Mus musculus Sult4a1, Sulfotransferase 4A1

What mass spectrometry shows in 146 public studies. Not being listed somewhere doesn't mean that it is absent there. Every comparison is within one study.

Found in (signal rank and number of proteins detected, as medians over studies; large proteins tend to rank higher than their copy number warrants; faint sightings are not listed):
• nucleus accumbens [#860 of 5400 (1 study)]
• midbrain [#870 of 5100 (1 study)]
• corpus callosum [#900 of 5100 (2 studies)]
• hypothalamus [#940 of 5000 (8 studies, middle half 840 to 1000)]
• peripheral nerve [#750 of 2900 (1 study)]
• ventral tegmental area [#970 of 3200 (1 study)]
• spinal cord [#1000 of 3400 (4 studies, 700 to 1900)]
• dorsal root ganglion [#1600 of 7900 (3 studies, 1200 to 1900)]
• striatum [#1400 of 5700 (7 studies, 1000 to 2500)]
• primary neurons [#1900 of 9200 (1 study)]
• brain [#1600 of 5200 (38 studies, middle half 1200 to 2300)]
• cortex [#1700 of 5400 (2 studies, 1100 to 2200)]
• hippocampal graft (Homo sapiens with Mus musculus) [#2000 of 7600 (1 study)]
• cerebral cortex [#1600 of 5000 (13 studies, middle half 1300 to 1700)]
• cerebellum [#1900 of 6600 (5 studies, 1600 to 3900)]
• thalamus [#2200 of 8800 (1 study)]
• hippocampus [#1600 of 4300 (38 studies, middle half 1300 to 1900)]
• medial prefrontal cortex [#1200 of 2400 (1 study)]
• cultured hippocampal neurons [#1600 of 4400 (1 study)]
• frontal cortex [#1600 of 4200 (3 studies, 850 to 1700)]
• brainstem [#1800 of 5000 (2 studies, 1700 to 1900)]
• olfactory bulb [#1600 of 3600 (3 studies, 1100 to 1700)]
• prefrontal cortex [#2100 of 5600 (4 studies, 1300 to 3500)]
• hippocampal neurons [#2400 of 7300 (2 studies, 2100 to 2800)]
• hippocampal CA pyramidal cell layer [#1700 of 3800 (1 study)]
• sciatic nerve [#2100 of 5500 (6 studies, 720 to 2900)]
• mixed forebrain culture [#1800 of 3300 (1 study)]
• cortico-hippocampal neurons [#1900 of 3800 (1 study)]
• cortical neurons [#2600 of 6000 (5 studies, 1600 to 4100)]
• dentate gyrus granule cell layer [#2300 of 3700 (1 study)]
• retina [#3400 of 7300 (3 studies, 3100 to 3800)]
• forebrain [#3500 of 7600 (1 study)]
• dentate gyrus [#3200 of 4700 (1 study)]
• kidney [#5400 of 11000 (1 study)]
• liver [#5700 of 11000 (1 study)]

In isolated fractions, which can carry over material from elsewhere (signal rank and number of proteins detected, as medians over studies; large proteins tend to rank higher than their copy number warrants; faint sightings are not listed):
• hippocampus, cytosol [#830 of 7800 (1 study)]
• cerebral cortex, cytosol [#950 of 8200 (1 study)]
• cortical neuron neurites, neurites [#840 of 4500 (1 study)]
• cerebral cortex, synaptosomes [#1400 of 8100 (1 study)]
• cortical neuron soma, soma [#1300 of 5800 (1 study)]
• hippocampus, synaptosomes [#1600 of 8100 (1 study)]
• striatum, synaptosomes [#1600 of 7800 (1 study)]
• cerebral cortex, synaptoneurosomes [#1900 of 8600 (1 study)]

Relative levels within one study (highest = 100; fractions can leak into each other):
• brain 100, kidney 44, liver 38
• brain 100
• dorsal spinal cord 100, dorsal root ganglion 63, sciatic nerve 48, paw skin 9

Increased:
• 4 weeks vs 1 week of age, in brain of C57BL/6J mice: 1.5x (n=9)

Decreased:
• 4F mini-oocytes (day 21) vs in vivo fully grown oocytes, in oocyte-like cells (mini-oocytes) induced in culture from mouse embryonic stem cells vs fully grown oocytes collected from ovaries of mice: 1.8x (n=3)

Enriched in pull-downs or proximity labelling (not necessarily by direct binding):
• APEX2 labeling vs APEX2-negative control, in streptavidin pull-downs from ventral midbrain of adult mice with APEX2 expressed in dopaminergic neurons: quantified only in VM APEX2 (n=4)

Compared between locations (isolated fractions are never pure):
• brain capillary fraction vs whole brain lysate, in Mus musculus: quantified only in whole brain (n=4)
• isolated brain endothelial cells vs full brain tissue, in Mus musculus: 240x lower (n=4)
• dorsal spinal cord vs dorsal root ganglia, in Mus musculus: 1.6x higher (n=6)
• kidney vs brain, in Mus musculus: 2.3x lower (n=2)
• liver vs brain, in Mus musculus: 2.7x lower (n=2)